== Small ribosomal subunit protein bS16 (rpsP), Proteus mirabilis ==

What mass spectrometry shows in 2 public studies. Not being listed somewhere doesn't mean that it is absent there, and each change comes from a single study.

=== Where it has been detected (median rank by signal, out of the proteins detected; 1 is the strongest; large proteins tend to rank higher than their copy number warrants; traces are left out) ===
* cultured cells [#87 of 1700 (1 study)]
* biofilm (Proteus mirabilis with Escherichia coli with Enterococcus faecalis) [#910 of 5700 (1 study)]
* biofilm (Proteus mirabilis with Enterococcus faecalis) [#980 of 5000 (1 study)]
* biofilm (Proteus mirabilis with Escherichia coli) [#1300 of 5300 (1 study)]